Arabidopsis thaliana seedling roots after 3 h on 300 mM mannitol compared with control plates

Arabidopsis thaliana Col-0 seedlings were moved from half-strength Murashige and Skoog agar to plates containing 300 mM mannitol or to control plates. Roots were harvested 3 h later. Mannitol is a sugar alcohol that plants take up poorly, so it lowers external water potential and imposes osmotic stress without ion toxicity.

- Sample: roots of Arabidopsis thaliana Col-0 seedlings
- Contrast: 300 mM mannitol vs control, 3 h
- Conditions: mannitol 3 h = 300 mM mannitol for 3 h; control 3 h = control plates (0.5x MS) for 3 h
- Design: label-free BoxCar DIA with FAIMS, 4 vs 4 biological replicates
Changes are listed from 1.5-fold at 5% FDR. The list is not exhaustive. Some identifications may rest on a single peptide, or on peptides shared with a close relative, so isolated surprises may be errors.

Of 7769 proteins compared, 2 were higher and 1 lower in “mannitol 3 h” than in “control 3 h”.

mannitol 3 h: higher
- FMOGS-OX4 Flavin-containing monooxygenase FMO GS-OX4 [Q93Y23]: 3.1-fold, 4/4 agree
- HSPRO2 Nematode resistance protein-like HSPRO2 [O04203]: 2.5-fold, 4/4 agree

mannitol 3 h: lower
- POX1 Proline dehydrogenase 1, mitochondrial [P92983]: 2.4-fold, 4/4 agree

Proline dehydrogenase POX1 (also called ProDH) carries out the first step of proline breakdown. Its decrease fits the proline accumulation that plants typically show under osmotic stress. The glucosinolate-modifying enzyme FMO GS-OX4 also rises in roots exposed to NaCl.